== Histidine--tRNA ligase, cytoplasmic (HARS1), Felis catus [M3VWD2] ==

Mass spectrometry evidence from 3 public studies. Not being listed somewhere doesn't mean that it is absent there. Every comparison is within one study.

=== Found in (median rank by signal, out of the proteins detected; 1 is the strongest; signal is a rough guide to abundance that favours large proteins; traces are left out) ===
renal cortex [rank 620 of 2600 (1 study)]
renal medulla [rank 730 of 2400 (1 study)]
oocytes [rank 960 of 3200 (1 study)]
connective tissue [rank 1100 of 1800 (1 study)]
skeletal muscle [rank 1200 of 2100 (1 study)]